## qcr6, Cytochrome b-c1 complex subunit 6, Schizosaccharomyces pombe

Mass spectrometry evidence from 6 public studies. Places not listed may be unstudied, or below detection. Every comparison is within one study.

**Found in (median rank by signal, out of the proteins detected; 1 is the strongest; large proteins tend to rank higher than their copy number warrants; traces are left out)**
* cultured cells [no. 500 of 1800 (4 studies, 320 to 1000)]

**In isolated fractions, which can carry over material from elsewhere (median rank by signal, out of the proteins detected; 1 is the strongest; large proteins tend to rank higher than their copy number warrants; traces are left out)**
* cultured cells, culture medium [no. 300 of 2800 (1 study)]

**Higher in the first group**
* phosphate-free medium for 8 h vs before starvation — Schizosaccharomyces pombe whole-cell lysates — 1.6×
* phosphate-free medium for 12 h vs before starvation — Schizosaccharomyces pombe whole-cell lysates — 1.8×
* phosphate-free medium for 24 h vs before starvation — Schizosaccharomyces pombe whole-cell lysates — 2.2×